## Uncharacterized protein (NCAM1), Equus caballus

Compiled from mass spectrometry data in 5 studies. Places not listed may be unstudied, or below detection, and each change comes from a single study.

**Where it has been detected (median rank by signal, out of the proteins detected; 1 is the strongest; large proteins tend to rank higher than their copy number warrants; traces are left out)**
  myofibroblasts | rank 540 of 3200 (1 study)
  right atrium | rank 1600 of 3900 (2 studies, 1300 to 1900)
  right ventricle | rank 1900 of 4600 (1 study)
  left ventricle | rank 2100 of 4500 (1 study)
  left atrium | rank 1800 of 3100 (3 studies, 1700 to 2100)

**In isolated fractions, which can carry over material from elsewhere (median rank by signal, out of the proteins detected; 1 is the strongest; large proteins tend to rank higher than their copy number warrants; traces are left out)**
  blood plasma, depleted of abundant proteins | rank 190 of 930 (1 study)